## CTHT_0068240 (Branchpoint-bridging protein) in Chaetomium thermophilum

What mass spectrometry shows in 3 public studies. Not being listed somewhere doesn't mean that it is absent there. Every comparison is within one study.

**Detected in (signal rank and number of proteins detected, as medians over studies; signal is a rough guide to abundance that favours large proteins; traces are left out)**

mycelium  rank 1600 of 3700 (1 study)
cultured cells  rank 2300 of 5000 (1 study)

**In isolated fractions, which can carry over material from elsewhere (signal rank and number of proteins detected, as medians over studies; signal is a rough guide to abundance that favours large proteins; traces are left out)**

cultured cells, high-molecular-weight SEC fractions  rank 560 of 3000 (1 study)